== Chlorocebus sabaeus Inhibitor of Bruton tyrosine kinase (IBTK) ==

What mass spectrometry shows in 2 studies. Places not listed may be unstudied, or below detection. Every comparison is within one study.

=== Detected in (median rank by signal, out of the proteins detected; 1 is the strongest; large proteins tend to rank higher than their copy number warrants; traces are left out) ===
  Vero E6 cells — rank 4100 of 6100 (1 study)
  Vero E6 cells (Chlorocebus sabaeus with Severe acute respiratory syndrome coronavirus 2) — rank 4200 of 6100 (1 study)
  COS-7 cells — rank 5400 of 7900 (1 study)